## mac1, Membrane-anchored protein 1, Schizosaccharomyces pombe [Q10268]

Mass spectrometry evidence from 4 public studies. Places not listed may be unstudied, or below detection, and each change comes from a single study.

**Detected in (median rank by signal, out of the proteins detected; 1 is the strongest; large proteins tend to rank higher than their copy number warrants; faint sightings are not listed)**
  cultured cells [rank 1600 of 3000 (2 studies, 1000 to 2300)]

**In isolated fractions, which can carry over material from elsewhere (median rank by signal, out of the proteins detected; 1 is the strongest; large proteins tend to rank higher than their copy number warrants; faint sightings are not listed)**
  cultured cells, culture medium [rank 280 of 2800 (1 study)]

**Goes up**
  fission yeast p41-nmt1:slp1 cells grown in EMM; thiamine (3 h, slp1 repression) vs no thiamine (3 h): 1.9-fold (n=4)
  fission yeast p41-nmt1:slp1 cells grown in EMM; thiamine (4 h, slp1 repression) vs 0 h: 2.4-fold (n=4)
  fission yeast p41-nmt1:slp1 cells grown in EMM; thiamine (5 h, slp1 repression) vs 0 h: 2.3-fold (n=4)
  fission yeast p41-nmt1:slp1 cells grown in EMM; thiamine (6 h, slp1 repression) vs 0 h: 2.3-fold (n=4)

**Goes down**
  Schizosaccharomyces pombe whole-cell lysates; phosphate-free medium for 8 h vs before starvation: 1.4-fold
  Schizosaccharomyces pombe whole-cell lysates; phosphate-free medium for 12 h vs before starvation: 1.9-fold
  Schizosaccharomyces pombe whole-cell lysates; phosphate-free medium for 24 h vs before starvation: 3-fold
  culture medium of Schizosaccharomyces pombe cells grown in defined synthetic medium for 12 h; phosphate starvation for 12 h vs phosphate-replete medium: 1.5-fold (n=3)